Title: Arhgap23 (Rho GTPase activating protein 23) in Rattus norvegicus

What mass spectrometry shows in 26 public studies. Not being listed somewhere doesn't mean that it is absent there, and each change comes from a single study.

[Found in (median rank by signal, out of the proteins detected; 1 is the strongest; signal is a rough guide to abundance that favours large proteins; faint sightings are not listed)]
- spinal cord [no. 1100 of 6700 (2 studies, 630 to 1600)]
- cortical neurons [no. 1500 of 4700 (1 study)]
- frontal cortex [no. 1900 of 5800 (2 studies, 1300 to 2500)]
- hippocampus [no. 1800 of 4400 (9 studies, middle half 1600 to 2100)]
- nucleus accumbens [no. 2300 of 5900 (2 studies, 2200 to 2400)]
- brain [no. 2100 of 3900 (3 studies, 1500 to 2600)]
- cerebellar white matter [no. 2400 of 4900 (1 study)]
- medial prefrontal cortex [no. 2500 of 4500 (1 study)]
- cerebellum molecular layer [no. 2800 of 5100 (1 study)]
- medial amygdala [no. 2600 of 4500 (1 study)]
- trigeminal ganglion [no. 2900 of 4800 (1 study)]
- neurointermediate lobe of pituitary [no. 3900 of 7400 (2 studies, 3500 to 4300)]

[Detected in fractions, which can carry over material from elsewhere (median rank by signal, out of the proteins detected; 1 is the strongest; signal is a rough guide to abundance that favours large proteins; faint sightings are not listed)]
- frontal cortex, synaptosomes [no. 1200 of 6700 (1 study)]
- L6 myoblasts, membranes [no. 1400 of 6200 (1 study)]

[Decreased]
- cultured cortical neurons of rat | Staufen2 knockdown vs control shRNA | 1.5x (n=4)
- membrane-enriched fraction of rat L6 myoblast cell line differentiated into myotubes | 3 days of differentiation vs undifferentiated myoblasts | 1.4x (n=3)
- membrane-enriched fraction of rat L6 myoblast cell line differentiated into myotubes | 7-day myotubes vs undifferentiated myoblasts | 2x (n=3)

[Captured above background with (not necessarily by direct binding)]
- GST-14-3-3 epsilon pull-downs from cortical neuron lysate of embryonic rats | wild-type 14-3-3 pull-down vs K49E mutant 14-3-3 pull-down, both with vehicle | quantified only in WT vehicle (n=3)

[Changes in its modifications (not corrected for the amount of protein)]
- S1428 and/or S1431 phosphorylation (F1M2D4): differentiated rat L6 myotubes | hyperosmotic stress vs untreated | 1.8x higher (n=3)
- S341 phosphorylation (F1M2D4): differentiated rat L6 myotubes | hyperosmotic stress vs untreated | 3.1x lower (n=3)
- S352 phosphorylation (F1M2D4): differentiated rat L6 myotubes | hyperosmotic stress vs untreated | 2.7x lower (n=3)
- S403 phosphorylation (F1M2D4): differentiated rat L6 myotubes | DNP vs untreated | 2.1x lower (n=4)
- S403 phosphorylation (F1M2D4): differentiated rat L6 myotubes | thapsigargin vs untreated | 1.6x lower (n=4)